# CG17593-RA, CG17593, isoform A in Drosophila melanogaster

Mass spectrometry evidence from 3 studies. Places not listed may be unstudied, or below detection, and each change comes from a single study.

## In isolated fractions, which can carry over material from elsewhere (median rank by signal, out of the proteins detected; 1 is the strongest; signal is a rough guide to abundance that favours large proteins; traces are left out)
S2 cells, lipid droplets; rank 690 of 4100 (1 study)
embryo, nucleus; rank 920 of 3600 (1 study)
L2-4 cells, final pellet; rank 960 of 3300 (1 study)